Probable U6 snRNA-associated Sm-like protein LSm4 (Os01g0256900), Oryza sativa

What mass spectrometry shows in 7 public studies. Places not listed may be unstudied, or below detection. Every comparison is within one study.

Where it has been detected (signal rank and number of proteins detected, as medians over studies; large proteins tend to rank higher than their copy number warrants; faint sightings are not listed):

  seed: #1800 of 6000 (1 study)
  cultured cells: #1300 of 1900 (1 study)
  seedling: #2000 of 4200 (1 study)
  leaf: #2600 of 6800 (4 studies, 1000 to 4300)
  shoot (Oryza sativa with Rhizoctonia solani): #2100 of 4300 (1 study)
  shoot: #2100 of 4300 (1 study)

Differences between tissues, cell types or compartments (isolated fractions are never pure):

  seed vs leaf — Oryza sativa — 3.6x higher (n=3)